Title: Chlorocebus sabaeus A0A0D9QUP3, Nudix hydrolase domain-containing protein

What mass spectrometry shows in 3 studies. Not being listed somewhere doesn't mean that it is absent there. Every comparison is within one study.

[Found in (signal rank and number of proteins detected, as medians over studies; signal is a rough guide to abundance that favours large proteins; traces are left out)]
- COS-7 cells: #2200 of 7900 (1 study)
- Vero E6 cells (Chlorocebus sabaeus with Severe acute respiratory syndrome coronavirus 2): #2300 of 6100 (1 study)
- Vero E6 cells: #2500 of 5100 (2 studies, 2400 to 2700)